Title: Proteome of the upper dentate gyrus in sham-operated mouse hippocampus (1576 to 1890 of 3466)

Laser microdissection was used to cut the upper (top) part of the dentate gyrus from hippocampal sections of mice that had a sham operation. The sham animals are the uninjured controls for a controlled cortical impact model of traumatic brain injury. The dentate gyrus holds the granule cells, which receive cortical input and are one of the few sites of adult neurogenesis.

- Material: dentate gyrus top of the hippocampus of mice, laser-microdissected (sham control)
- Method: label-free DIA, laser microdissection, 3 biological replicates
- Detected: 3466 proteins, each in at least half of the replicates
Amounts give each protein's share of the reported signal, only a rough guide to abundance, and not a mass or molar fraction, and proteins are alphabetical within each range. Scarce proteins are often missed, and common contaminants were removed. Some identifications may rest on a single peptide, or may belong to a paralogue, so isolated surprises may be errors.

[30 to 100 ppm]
Abcg2 [Q7TMS5]; Abi2 [P62484]; Ablim2 [Q8BL65]; Acad8 [Q9D7B6]; Acad9 [Q8JZN5]; Acadvl [P50544]; Actc1/Acta1 [P68033]; Acyp2 [P56375]; Adam11 [Q9R1V4]; Adgrl1 [Q80TR1]; Ado [Q6PDY2]; Adsl [P54822]; Adss2 [P46664]; Agfg1 [Q8K2K6]; Agpat3 [Q9D517]; Agrn [A2ASQ1]; Akap5 [D3YVF0]; Akr1e2 [Q9DCT1]; Alad [P10518].
Alyref [O08583]; Ap3b1 [Q9Z1T1]; Ap3m2 [Q8R2R9]; Apeh [Q8R146]; Api5 [O35841]; Araf [P04627]; Arhgef6 [Q8K4I3]; Arhgef7 [Q9ES28]; Arhgef9 [Q3UTH8]; Arl3 [Q9WUL7]; Armc6 [Q8BNU0]; Arpp21 [Q9DCB4]; Atg101 [Q9D8Z6]; Atg3 [Q9CPX6]; Atl2 [Q6PA06]; Atpaf1 [Q811I0]; Bcl2l1 [Q64373]; Bcl2l13 [P59017]; Bola2 [Q8BGS2].
Brinp1 [Q920P3]; Brsk1 [Q5RJI5]; Cacna1e [Q61290]; Cacnb1 [Q8R3Z5]; Camk1d [Q8BW96]; Capn1 [O35350]; Carm1 [Q9WVG6]; Cat [P24270]; Cbr4 [Q91VT4]; Cbs [Q91WT9]; Ccdc127 [Q3TC33]; Cdc42bpb [Q7TT50]; Celf4 [Q7TSY6]; Chmp1a [Q921W0]; Cisd1 [Q91WS0]; Clasp2 [Q8BRT1]; Clcn4 [Q61418]; Cldn11 [Q60771]; Clic4 [Q9QYB1].
Clip2 [Q9Z0H8]; Clu [Q06890]; Cmas [Q99KK2]; Cnbp [P53996]; Cnpy2 [Q9QXT0]; Cntfr [O88507]; Commd2 [Q8BXC6]; Cpt1a [P97742]; Cpt1c [Q8BGD5]; Crat [P47934]; Csde1 [Q91W50]; Csnk1d [Q9DC28]; Csnk1e [Q9JMK2]; Csnk2a1 [Q60737]; Cyb5r1 [Q9DB73]; Cygb [Q9CX80]; Dgkb [Q6NS52]; Dgkz [Q80UP3]; Dhx15 [O35286].
Dhx29 [Q6PGC1]; Dhx57/Dhx36 [Q6P5D3]; Dlgap2 [Q8BJ42]; Dlgap3 [Q6PFD5]; Dnajb1 [Q9QYJ3]; Dnajb11 [Q99KV1]; Dnajc7 [Q9QYI3]; Dpys [Q9EQF5]; Drg2 [Q9QXB9]; Dtd1 [Q9DD18]; Dtymk [P97930]; Dynll1 [P63168]; Ech1 [O35459]; Edc4 [Q3UJB9]; Eftud2 [O08810]; Eif3d [O70194]; Eif3l [Q8QZY1]; Eif4e [P63073]; Eif4g2 [Q62448].
Elmo2 [Q8BHL5]; Emc1 [Q8C7X2]; Emc7 [Q9EP72]; Emc8 [O70378]; Enoph1 [Q8BGB7]; Epdr1 [Q99M71]; Epn2 [Q8CHU3]; Eprs1 [Q8CGC7]; Ergic1 [Q9DC16]; Erp44 [Q9D1Q6]; Exoc3 [Q6KAR6]; Exoc4 [O35382]; Exoc8 [Q6PGF7]; Exog [Q8C163]; F3 [P20352]; Faah [O08914]; FAM120A [Q6A0A9]; Fkbp4 [P30416]; Fkbp5 [Q64378].
Fmnl1 [Q9JL26]; Frrs1l [B1AXV0]; G3bp2 [P97379]; Gak [Q99KY4]; Gart [Q64737]; Gatd1 [Q8BFQ8]; Gbe1 [Q9D6Y9]; Gclc [P97494]; Gfer [P56213]; Gfod1 [Q3UHD2]; Ggct [Q9D7X8]; Ggps1 [Q9WTN0]; GOLGA7B [Q9D428]; Gpc4 [P51655]; Gpx1 [P11352]; Gsk3a [Q2NL51]; Gspt1 [Q8R050]; Hacd3 [Q8K2C9]; Hagh [Q99KB8].
Hapln4 [Q80WM4]; Hebp1 [Q9R257]; Hnmt [Q91VF2]; Hnrnpa0 [Q9CX86]; Hnrnpf [Q9Z2X1]; Homer2 [Q9QWW1]; Hpcal1 [P62748]; Hsd17b4 [P51660]; Hspbp1 [Q99P31]; Htt [P42859]; Hycc2 [Q8C729]; Ica1 [P97411]; Inpp1 [P49442]; Inpp4a [Q9EPW0]; Isca2 [Q9DCB8]; Ist1 [Q9CX00]; Itga6 [Q61739]; Itgav [P43406]; Kars1 [Q99MN1].
Kcnd3 [Q9Z0V1]; Kcnj10 [Q9JM63]; Kctd16 [Q5DTY9]; Kctd6 [Q8BNL5]; Kpna6 [O35345]; Kras [P32883]; Lamb2 [Q61292]; Lars1 [Q8BMJ2]; Lrrc59 [Q922Q8]; Lsm8 [Q6ZWM4]; Lypla1 [P97823]; Magi2 [Q9WVQ1]; Maob [Q8BW75]; Map2k6 [P70236]; Mapk9 [Q9WTU6]; Mark1 [Q8VHJ5]; Mat2a [Q3THS6]; Mat2b [Q99LB6]; Mbnl1 [Q9JKP5].
Mccc1 [Q99MR8]; Mecp2 [Q9Z2D6]; Mlf2 [Q99KX1]; Mrpl12 [Q9DB15]; Mrpl58 [Q8R035]; Mrps26 [Q80ZS3]; Mrps34 [Q9JIK9]; Msn [P26041]; Mt1 [P02802]; Mtpn [P62774]; Naca [P70670]; Nap1l1 [P28656]; Ndufaf2 [Q59J78]; Ndufv2 [Q9D6J6]; Neo1 [P97798]; Nisch [Q80TM9]; Nmral1 [Q8K2T1]; Nol3 [Q9D1X0]; Nop56 [Q9D6Z1].
Nova1 [Q9JKN6]; Nptxr [Q99J85]; Nrp2 [O35375]; Nsun2 [Q1HFZ0]; Ntrk2 [P15209]; Nudcd3 [Q8R1N4]; Nudt16 [Q6P3D0]; Nudt3 [Q9JI46]; Ostf1 [Q62422]; Pdcd6 [P12815]; Pdk1 [Q8BFP9]; Pepd [Q11136]; Pfdn1 [Q9CWM4]; Pgm3 [Q9CYR6]; Phf5a [P83870]; Pithd1 [Q8BWR2]; Plaa [P27612]; Plbd2 [Q3TCN2]; Pnpo [Q91XF0].
Ppp1r12a [Q9DBR7]; Ppp1r21 [Q3TDD9]; Ppp5c [Q60676]; Ppp6r2 [Q8R3Q2]; Prickle2 [Q80Y24]; Prkar1a [Q9DBC7]; Prpf40a [Q9R1C7]; Prpsap2 [Q8R574]; Psmd2 [Q8VDM4]; Ptges2 [Q8BWM0]; Ptma [P26350]; Rab21 [P35282]; Rab39b [Q8BHC1]; Rab5b [P61021]; Rab9a [Q9R0M6]; Rabggtb [P53612]; Raly [Q64012]; Rbm12 [Q8R4X3]; Rcan1 [Q9JHG6].
Rcc1 [Q8VE37]; Rexo2 [Q9D8S4]; Rilpl1 [Q9JJC6]; Rimbp2 [Q80U40]; Rimoc1 [Q8BR90]; Rnpep [Q8VCT3]; Rpl18a [P62717]; Rpl37a [P61514]; Rps29 [P62274]; Rragd/Rragc [Q7TT45]; Rtn4r [Q99PI8]; RTRAF [Q9CQE8]; Sae1 [Q9R1T2]; Sap18 [O55128]; Scamp1 [Q8K021]; Scg2 [Q03517]; Scrn3 [Q3TMH2]; Sec13 [Q9D1M0]; Sec14l2 [Q99J08].
Sec23a [Q01405]; Sec31a [Q3UPL0]; Septin2 [P42208]; Septin9 [Q80UG5]; Serpina1a/Serpina1c [P07758]; Serpinb6 [Q60854]; Sez6l [Q6P1D5]; Sf3a3 [Q9D554]; Sf3b1 [Q99NB9]; Sh3gl1 [Q62419]; Shank2 [Q80Z38]; Shank3 [Q4ACU6]; Shfl [Q8CAK3]; Slc25a1 [Q8JZU2]; Slc27a4 [Q91VE0]; Slirp [Q9D8T7]; Slitrk5 [Q810B7]; Smarcc2 [Q6PDG5]; Sms [P97355].
Snrpe [P62305]; Sorbs1 [Q62417]; Spag9 [Q58A65]; Stk24 [Q99KH8]; Strn [O55106]; Stt3b [Q3TDQ1]; Stx16 [Q8BVI5]; Sult4a1 [P63046]; Tanc1 [Q0VGY8]; Tanc2 [A2A690]; Taok1 [Q5F2E8]; Tbc1d17 [Q8BYH7]; Tbcd [Q8BYA0]; Tesc [Q9JKL5]; Tfrc [Q62351]; Them4 [Q3UUI3]; Tial1 [P70318]; Timm10b [Q9WV96]; Timm13 [P62075].
Timm29 [Q8BGX2]; Timm8b [P62077]; Tln1 [P26039]; Tln2 [Q71LX4]; Tmem109 [Q3UBX0]; Tmx3 [Q8BXZ1]; Tnks1bp1 [P58871]; Tomm34 [Q9CYG7]; Top1 [Q04750]; Tra2a [Q6PFR5]; Trap1 [Q9CQN1]; Trappc10 [Q3TLI0]; Trappc14 [Q3UTZ3]; Trappc6b [Q9D289]; Trim28 [Q62318]; Trim3 [Q9R1R2]; Ttc7b [E9Q6P5]; Twf2 [Q9Z0P5]; Ube2z [Q3UE37].
Ube3a [O08759]; Ubqln2 [Q9QZM0]; Ubxn6 [Q99PL6]; Usp14 [Q9JMA1]; Vars1 [Q9Z1Q9]; Vps36 [Q91XD6]; Vps4a [Q8VEJ9]; Wars1 [P32921]; Xpo1 [Q6P5F9]; Yjefn3 [F6W8I0]; Znrd2 [P56873].